## Skeletal muscle fibre proteome of thirteen-lined ground squirrels in winter interbout arousal compared with summer activity

During hibernation, thirteen-lined ground squirrels alternate long torpor bouts of suppressed metabolism with short interbout arousals in which they rewarm to normal body temperature. This comparison is between gastrocnemius fibres isolated from animals in interbout arousal in winter and from summer-active animals that do not hibernate. The study asked whether muscle myosin and its surrounding sarcomere and metabolic proteins are remodelled during the hibernation season.

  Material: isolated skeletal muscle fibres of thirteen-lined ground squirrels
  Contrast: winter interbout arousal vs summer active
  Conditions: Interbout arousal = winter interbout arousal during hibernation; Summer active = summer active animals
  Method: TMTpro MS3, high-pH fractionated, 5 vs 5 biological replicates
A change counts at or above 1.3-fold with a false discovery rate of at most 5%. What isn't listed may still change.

Of 2622 proteins tested, 98 were higher and 161 lower in “Interbout arousal” than in “Summer active”.

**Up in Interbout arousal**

| Gene | Name | Factor |
| --- | --- | --- |
| HMGCS2 | Hydroxymethylglutaryl-CoA synthase | 11-fold |
| Pdk4 | Protein-serine/threonine kinase | 3.6-fold |
| NUCB1 | Nucleobindin 1 | 2.7-fold |
| LRRC2 | Leucine rich repeat containing 2 | 2.7-fold |
| ABLIM1 | Isoform of A0A287CZY9, Actin binding LIM protein 1 | 2.6-fold |
| UCP3 | Uncoupling protein 3 | 2.5-fold |
| PARP3 | Poly [ADP-ribose] polymerase | 2.4-fold |
| H1-2 | H1.2 linker histone, cluster member | 2.4-fold |
| H1-1 | H1.1 linker histone, cluster member | 2.4-fold |
| GBE1 | Isoform of A0A287DET0, 1,4-alpha-glucan branching enzyme | 2.3-fold |
| BDH1 | 3-hydroxybutyrate dehydrogenase 1 | 2.2-fold |
| CPT1A | carnitine O-palmitoyltransferase | 2.1-fold |
| PRXL2A | Peroxiredoxin like 2A | 2.1-fold |
| ICAM2 | Intercellular adhesion molecule 2 | 2.1-fold |
| AMPD3 | AMP deaminase | 2.1-fold |
| PDLIM3 | PDZ and LIM domain 3 | 2-fold |
| LOC101955705 | Cystatin-C-like | 2-fold |
| BCL2L13 | BCL2 like 13 | 2-fold |
| A0A287CTB7 | Ferritin | 2-fold |
| CAVIN3 | Caveolae associated protein 3 | 1.9-fold |
| H1-0 | Histone H1.0 | 1.9-fold |
| POPDC2 | Popeye domain containing 2 | 1.9-fold |
| GPAM | Glycerol-3-phosphate acyltransferase 1, mitochondrial | 1.9-fold |
| PBXIP1 | PBX homeobox interacting protein 1 | 1.9-fold |
| Fth1 | Ferritin | 1.9-fold |
| MDH1 | Malate dehydrogenase | 1.9-fold |
| FMO2 | Flavin-containing monooxygenase | 1.9-fold |
| FABP3 | Fatty acid-binding protein, heart | 1.9-fold |
| Ftl | Ferritin | 1.9-fold |
| NPC1 | NPC intracellular cholesterol transporter 1 | 1.9-fold |
| ART3 | NAD(P)(+)--arginine ADP-ribosyltransferase | 1.8-fold |
| SLMAP | Sarcolemma associated protein | 1.8-fold |
| HOGA1 | 4-hydroxy-2-oxoglutarate aldolase, mitochondrial | 1.8-fold |
| SCP2 | Sterol carrier protein 2 | 1.8-fold |
| ITIH1 | Inter-alpha-trypsin inhibitor heavy chain 1 | 1.8-fold |
| Bcl2l1 | Bcl-2-like protein 1 | 1.8-fold |
| TMA7 | Translation machinery-associated protein 7 | 1.8-fold |
| NDUFC2 | NADH dehydrogenase [ubiquinone] 1 subunit C2 | 1.8-fold |
| CALCOCO1 | Calcium binding and coiled-coil domain 1 | 1.8-fold |
| PGRMC1 | Progesterone receptor membrane component 1 | 1.8-fold |
| HMOX2 | heme oxygenase (biliverdin-producing) | 1.7-fold |
| TCERG1 | Transcription elongation regulator 1 | 1.7-fold |
| HMGB1 | High mobility group box 1 | 1.7-fold |
| SLC27A1 | Solute carrier family 27 member 1 | 1.7-fold |
| F2 | Prothrombin | 1.7-fold |
| ATP1A1 | Sodium/potassium-transporting ATPase subunit alpha | 1.7-fold |
| SPTAN1 | Isoform of A0A287CYK6, Spectrin alpha, non-erythrocytic 1 | 1.7-fold |
| CNDP2 | Carnosine dipeptidase 2 | 1.7-fold |
| TMEM223 | Transmembrane protein 223 | 1.7-fold |
| ISYNA1 | Inositol-3-phosphate synthase 1 | 1.7-fold |
| BVES | Blood vessel epicardial substance | 1.7-fold |
| TANGO2 | Transport and golgi organization 2 homolog | 1.6-fold |
| PDE2A | Phosphodiesterase | 1.6-fold |
| LOC101966864 | Cytochrome c oxidase subunit 7A2, mitochondrial | 1.6-fold |
| TMX4 | Thioredoxin related transmembrane protein 4 | 1.6-fold |
| ACAA2 | Acetyl-CoA acyltransferase 2 | 1.6-fold |
| CTCF | CCCTC-binding factor | 1.6-fold |
| NDUFS5 | NADH dehydrogenase [ubiquinone] iron-sulfur protein 5 | 1.6-fold |
| H2AJ | Histone H2A | 1.6-fold |
| ECI1 | Enoyl-CoA delta isomerase 1 | 1.6-fold |
| ABCC1 | ABC-type glutathione-S-conjugate transporter | 1.6-fold |
| STOM | Stomatin | 1.6-fold |
| SLC25A42 | Solute carrier family 25 member 42 | 1.6-fold |
| NDUFV3 | NADH dehydrogenase [ubiquinone] flavoprotein 3, mitochondrial | 1.5-fold |
| NAXE | NAD(P)H-hydrate epimerase | 1.5-fold |
| LETM1 | Mitochondrial proton/calcium exchanger protein | 1.5-fold |
| F11R | Junctional adhesion molecule A | 1.5-fold |
| PSAP | Prosaposin | 1.5-fold |
| ABCA5 | ATP binding cassette subfamily A member 5 | 1.5-fold |
| I3NCA9 | RanBD1 domain-containing protein | 1.5-fold |
| Atp1b3 | Sodium/potassium-transporting ATPase subunit beta | 1.5-fold |
| ECE1 | Endothelin converting enzyme 1 | 1.5-fold |
| Banf1 | Barrier to autointegration factor 1 | 1.5-fold |
| CTSD | Cathepsin D | 1.5-fold |
| Ndufb4 | NADH dehydrogenase [ubiquinone] 1 beta subcomplex subunit 4 | 1.5-fold |
| prnp | Major prion protein | 1.5-fold |
| NDUFB8 | NADH dehydrogenase [ubiquinone] 1 beta subcomplex subunit 8, mitochondrial | 1.5-fold |
| PLBD2 | Phospholipase B-like | 1.5-fold |
| PECAM1 | Platelet and endothelial cell adhesion molecule 1 | 1.5-fold |
| NDUFS6 | NADH dehydrogenase [ubiquinone] iron-sulfur protein 6, mitochondrial | 1.5-fold |
| LAMP2 | Lysosomal associated membrane protein 2 | 1.5-fold |
| NTMT1 | N-terminal Xaa-Pro-Lys N-methyltransferase 1 | 1.5-fold |
| TXN | Thioredoxin | 1.5-fold |
| ATP1A2 | Sodium/potassium-transporting ATPase subunit alpha | 1.4-fold |
| SEPTIN2 | Septin | 1.4-fold |
| LOC101972214 | Cytochrome c oxidase subunit | 1.4-fold |
| DDX39A | RNA helicase | 1.4-fold |
| LYPLA1 | palmitoyl-protein hydrolase | 1.4-fold |
| LOC101966578 | Cytochrome c oxidase assembly factor 6 homolog | 1.4-fold |
| DDX5 | Probable ATP-dependent RNA helicase DDX5 | 1.4-fold |
| LOC101960165 | Acyl-coenzyme A thioesterase 2, mitochondrial | 1.4-fold |
| Nt5c3a | 5'-nucleotidase | 1.4-fold |
| Slc25a5 | ADP/ATP translocase | 1.4-fold |
| NSDHL | NAD(P) dependent steroid dehydrogenase-like | 1.4-fold |
| Rab18 | Ras-related protein Rab-18 | 1.3-fold |
| PI4K2A | Phosphatidylinositol 4-kinase type 2 | 1.3-fold |
| SLC16A1 | Solute carrier family 16 member 1 | 1.3-fold |
| RAB2A | RAB2A, member RAS oncogene family | 1.3-fold |

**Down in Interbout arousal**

| Symbol | Name | Factor |
| --- | --- | --- |
| UHRF1BP1L | UHRF1 binding protein 1 like | 7.6-fold |
| AMPD1 | AMP deaminase | 6.9-fold |
| LOC101973267 | Myosin-4 | 6-fold |
| MYBPC2 | Myosin binding protein C, fast type | 5.9-fold |
| ACTN3 | Actinin alpha 3 | 3.9-fold |
| CNTFR | Ciliary neurotrophic factor receptor | 3.8-fold |
| CARNMT1 | Carnosine N-methyltransferase | 3.6-fold |
| ATP2B2 | Calcium-transporting ATPase | 3.4-fold |
| GPT2 | alanine transaminase | 3.3-fold |
| PHKG1 | phosphorylase kinase | 3.1-fold |
| SERPINH1 | Serpin H1 | 3.1-fold |
| DHRS7C | Dehydrogenase/reductase 7C | 2.9-fold |
| PFKM | ATP-dependent 6-phosphofructokinase | 2.8-fold |
| PHKB | Isoform of A0A287D498, Phosphorylase b kinase regulatory subunit | 2.8-fold |
| PHKA1 | Phosphorylase b kinase regulatory subunit | 2.8-fold |
| PLCD4 | Phosphoinositide phospholipase C | 2.7-fold |
| LOC101958458 | T-cell-specific guanine nucleotide triphosphate-binding protein 1-like | 2.5-fold |
| ATP1B2 | Sodium/potassium-transporting ATPase subunit beta | 2.5-fold |
| TFRC | Transferrin receptor protein 1 | 2.4-fold |
| SLC37A4 | Solute carrier family 37 member 4 | 2.4-fold |
| TMEM109 | Transmembrane protein 109 | 2.3-fold |
| ACSF2 | Acyl-CoA synthetase family member 2 | 2.3-fold |
| CAPN3 | Calpain-3 | 2.2-fold |
| PFKFB1 | 6-phosphofructo-2-kinase/fructose-2,6-biphosphatase 1 | 2.2-fold |
| PYGM | Alpha-1,4 glucan phosphorylase | 2.2-fold |
| PRKRA | Protein activator of interferon induced protein kinase EIF2AK2 | 2.2-fold |
| MYLK4 | Myosin light chain kinase family member 4 | 2.1-fold |
| PAICS | PurE domain-containing protein | 2.1-fold |
| HSPH1 | Heat shock protein 105 kDa | 2.1-fold |
| SFXN5 | Sidoreflexin | 2-fold |
| CAMK2A | Isoform of I3MCL2, calcium/calmodulin-dependent protein kinase | 2-fold |
| NUBPL | Nucleotide binding protein like | 2-fold |
| MTHFD1 | C-1-tetrahydrofolate synthase, cytoplasmic | 2-fold |
| PON3 | Paraoxonase | 2-fold |
| CARNS1 | Carnosine synthase 1 | 2-fold |
| STAT1 | Signal transducer and activator of transcription | 1.9-fold |
| ATXN10 | Ataxin-10 | 1.9-fold |
| MYORG | Myogenesis regulating glycosidase (putative) | 1.9-fold |
| MLEC | Malectin | 1.9-fold |
| COPG2 | Coatomer subunit gamma | 1.8-fold |
| CA14 | Carbonic anhydrase 14 | 1.8-fold |
| Tubb | Tubulin beta chain | 1.8-fold |
| ACTR1B | Actin related protein 1B | 1.8-fold |
| MVP | Major vault protein | 1.8-fold |
| EIF1AX | Eukaryotic translation initiation factor 4C | 1.8-fold |
| TUBA8 | Tubulin alpha chain | 1.8-fold |
| TMOD1 | Tropomodulin 1 | 1.8-fold |
| MYLK2 | Myosin light chain kinase 2, skeletal/cardiac muscle | 1.8-fold |
| BAG2 | BCL2 associated athanogene 2 | 1.8-fold |
| AK1 | Adenylate kinase isoenzyme 1 | 1.8-fold |
| CARM1 | Histone-arginine methyltransferase CARM1 | 1.8-fold |
| Atl2 | Atlastin GTPase 2 | 1.8-fold |
| PYGB | Alpha-1,4 glucan phosphorylase | 1.8-fold |
| KPNA6 | Importin subunit alpha | 1.7-fold |
| CUL5 | Cullin 5 | 1.7-fold |
| EML1 | EMAP like 1 | 1.7-fold |
| ACTA1 | Actin alpha 1, skeletal muscle | 1.7-fold |
| ALDOC | Fructose-bisphosphate aldolase | 1.7-fold |
| CAPZB | Isoform of A0A287DAY1, F-actin-capping protein subunit beta | 1.7-fold |
| MAP2K3 | Mitogen-activated protein kinase kinase 3 | 1.7-fold |
| UBAC1 | Ubiquitin-associated domain-containing protein 1 | 1.7-fold |
| I3M7N7 | Myosin motor domain-containing protein | 1.7-fold |
| ATP2A1 | Calcium-transporting ATPase | 1.7-fold |
| SEC31B | SEC31 homolog B, COPII coat complex component | 1.7-fold |
| SMYD5 | Histone-lysine N-trimethyltransferase SMYD5 | 1.7-fold |
| Rasa4b | RAS p21 protein activator 4B | 1.7-fold |
| BLMH | Bleomycin hydrolase | 1.7-fold |
| RNF123 | Ring finger protein 123 | 1.7-fold |
| MYH13 | Myosin heavy chain 13 | 1.7-fold |
| Sar1b | Secretion associated Ras related GTPase 1B | 1.7-fold |
| GPCPD1 | Glycerophosphocholine phosphodiesterase 1 | 1.7-fold |
| RUVBL2 | RuvB-like helicase | 1.7-fold |
| KLHL31 | Kelch like family member 31 | 1.7-fold |
| DCAF6 | DDB1 and CUL4 associated factor 6 | 1.7-fold |
| MYOM2 | Myomesin 2 | 1.7-fold |
| DIAPH1 | Diaphanous related formin 1 | 1.6-fold |
| USP47 | Ubiquitin carboxyl-terminal hydrolase 47 | 1.6-fold |
| PRKAG1 | Protein kinase AMP-activated non-catalytic subunit gamma 1 | 1.6-fold |
| Tmed5 | Transmembrane p24 trafficking protein 5 | 1.6-fold |
| DNAJA4 | DnaJ heat shock protein family (Hsp40) member A4 | 1.6-fold |
| OMA1 | OMA1 zinc metallopeptidase | 1.6-fold |
| RUVBL1 | RuvB-like helicase | 1.6-fold |
| USP2 | Ubiquitin carboxyl-terminal hydrolase | 1.6-fold |
| SH3BGR | SH3 domain-binding glutamic acid-rich protein | 1.6-fold |
| COPS7A | COP9 signalosome subunit 7A | 1.6-fold |
| AHSA1 | Activator of HSP90 ATPase activity 1 | 1.6-fold |
| COPS2 | COP9 signalosome subunit 2 | 1.6-fold |
| GPS1 | G protein pathway suppressor 1 | 1.6-fold |
| COPS3 | COP9 signalosome subunit 3 | 1.6-fold |
| ACTR10 | Actin related protein 10 | 1.6-fold |
| EPRS1 | Glutamyl-prolyl-tRNA synthetase 1 | 1.6-fold |
| CCT3 | T-complex protein 1 subunit gamma | 1.6-fold |
| COPS6 | COP9 signalosome complex subunit 6 | 1.6-fold |
| INPPL1 | Phosphatidylinositol 3,4,5-trisphosphate 5-phosphatase 2 | 1.6-fold |
| PCYOX1 | Prenylcysteine oxidase 1 | 1.6-fold |
| EEF1A2 | Elongation factor 1-alpha | 1.6-fold |
| CCT8 | T-complex protein 1 subunit theta | 1.6-fold |
| CLIC5 | Chloride intracellular channel protein | 1.6-fold |
| CUL2 | Cullin 2 | 1.5-fold |
| OSBP | Oxysterol-binding protein | 1.5-fold |
| ACTR1A | Actin related protein 1A | 1.5-fold |
| PPP1CA | Serine/threonine-protein phosphatase | 1.5-fold |
| COPS4 | COP9 signalosome complex subunit 4 | 1.5-fold |
| CCT4 | T-complex protein 1 subunit delta | 1.5-fold |
| CCT7 | T-complex protein 1 subunit eta | 1.5-fold |
| COPS7B | COP9 signalosome subunit 7B | 1.5-fold |
| STAC3 | SH3 and cysteine rich domain 3 | 1.5-fold |
| ASB16 | Ankyrin repeat and SOCS box containing 16 | 1.5-fold |
| CCT6A | Chaperonin containing TCP1 subunit 6A | 1.5-fold |
| DIP2C | Disco interacting protein 2 homolog C | 1.5-fold |
| MARS1 | Methionine--tRNA ligase, cytoplasmic | 1.5-fold |
| A0A287CWB2 | Ig-like domain-containing protein | 1.5-fold |
| Csnk2a1 | Casein kinase 2 alpha 1 | 1.5-fold |
| NEK7 | NIMA related kinase 7 | 1.5-fold |
| Tcp1 | T-complex protein 1 subunit alpha | 1.5-fold |
| BABAM2 | BRISC and BRCA1-A complex member 2 | 1.5-fold |
| OPLAH | 5-oxoprolinase, ATP-hydrolysing | 1.5-fold |
| SPEG | Striated muscle enriched protein kinase | 1.5-fold |
| RABGGTA | Geranylgeranyl transferase type-2 subunit alpha | 1.5-fold |
| EIF2B3 | Eukaryotic translation initiation factor 2B subunit gamma | 1.5-fold |
| CAPZA2 | F-actin-capping protein subunit alpha | 1.5-fold |
| USP15 | Ubiquitin carboxyl-terminal hydrolase | 1.5-fold |
| NT5C1A | 5'-nucleotidase, cytosolic IA | 1.5-fold |
| EEF2 | Eukaryotic translation elongation factor 2 | 1.5-fold |
| FXR2 | FMR1 autosomal homolog 2 | 1.5-fold |
| ESYT2 | Extended synaptotagmin 2 | 1.5-fold |
| COPS5 | COP9 signalosome subunit 5 | 1.5-fold |
| NEK9 | NIMA related kinase 9 | 1.5-fold |
| FAM98A | Family with sequence similarity 98 member A | 1.5-fold |
| TTC37 | Tetratricopeptide repeat domain 37 | 1.4-fold |
| PPT1 | Palmitoyl-protein thioesterase 1 | 1.4-fold |
| FXR1 | FMR1 autosomal homolog 1 | 1.4-fold |
| RARS1 | Arginine--tRNA ligase, cytoplasmic | 1.4-fold |
| MCCC1 | Methylcrotonoyl-CoA carboxylase 1 | 1.4-fold |
| DCTN3 | Dynactin subunit 3 | 1.4-fold |
| QARS1 | glutamine--tRNA ligase | 1.4-fold |
| Hsp90aa1 | Heat shock protein 90 alpha family class A member 1 | 1.4-fold |
| CAPN1 | Isoform of A0A287D6V2, Calpain 1 | 1.4-fold |
| NUDT12 | NAD-capped RNA hydrolase NUDT12 | 1.4-fold |
| NEB | Nebulin | 1.4-fold |
| IST1 | IST1 homolog | 1.4-fold |
| CAMK2G | Isoform of A0A287CSL4, calcium/calmodulin-dependent protein kinase | 1.4-fold |
| CUL3 | Cullin 3 | 1.4-fold |
| CSNK2B | Isoform of I3MK67, Casein kinase II subunit beta | 1.4-fold |
| MYOM1 | Isoform of I3M6S0, Myomesin 1 | 1.4-fold |
| AP2B1 | AP complex subunit beta | 1.4-fold |
| Gapdh | Isoform of I3M9Y0, Glyceraldehyde-3-phosphate dehydrogenase | 1.4-fold |
| UBA6 | E1 ubiquitin-activating enzyme | 1.4-fold |
| PPP3CB | Serine/threonine-protein phosphatase | 1.4-fold |
| LOC101977946 | Basic leucine zipper and W2 domain-containing protein 1 | 1.4-fold |
| PPP2R5D | Serine/threonine-protein phosphatase 2A 56 kDa regulatory subunit | 1.4-fold |
| Tsg101 | Tumor susceptibility 101 | 1.4-fold |
| OTULIN | OTU deubiquitinase with linear linkage specificity | 1.3-fold |
| KIF1C | Kinesin family member 1C | 1.3-fold |
| KPNA1 | Importin subunit alpha | 1.3-fold |
| EIF2B4 | Eukaryotic translation initiation factor 2B subunit delta | 1.3-fold |
| PIP4K2B | Phosphatidylinositol-5-phosphate 4-kinase type 2 beta | 1.3-fold |
| DRG1 | Developmentally regulated GTP binding protein 1 | 1.3-fold |
| CAND2 | Cullin associated and neddylation dissociated 2 (putative) | 1.3-fold |
| ARIH1 | RBR-type E3 ubiquitin transferase | 1.3-fold |
| HSP90AB1 | Heat shock protein 90 alpha family class B member 1 | 1.3-fold |

Several proteins rise in winter: HMGCS2 and 3-hydroxybutyrate dehydrogenase (ketone body metabolism), CPT1A (fatty acid uptake into mitochondria), UCP3, and PDK4, which restrains glucose oxidation. Together they point to a shift from carbohydrate towards lipid and ketone fuels. Fast-fibre proteins (myosin-4, MYBPC2, alpha-actinin-3, AMPD1), glycogen-handling enzymes (PYGM, phosphorylase kinase) and the glycolytic enzyme PFKM fall; because each sample is a small set of hand-picked fibres, part of this fall could reflect fibre-type composition. Animals sampled during torpor show the same pattern.